phenylalanine tRNA synthetase (chloroplast) (YP_874449.1) in Phaeodactylum tricornutum

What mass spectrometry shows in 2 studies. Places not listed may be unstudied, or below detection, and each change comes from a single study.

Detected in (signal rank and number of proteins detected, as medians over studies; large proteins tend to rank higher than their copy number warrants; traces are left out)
- cultured cells (Phaeodactylum tricornutum with Marinobacter sp.) [#860 of 4300 (1 study)]
- cultured cells [#990 of 4000 (2 studies, 940 to 1000)]
- cultured cells (Phaeodactylum tricornutum with Rhodophyticola sp.) [#1100 of 4600 (1 study)]

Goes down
- nitrogen starvation (no nitrate) vs nitrogen-rich medium, 7 days, in cultured Phaeodactylum tricornutum cells: 15x (n=3)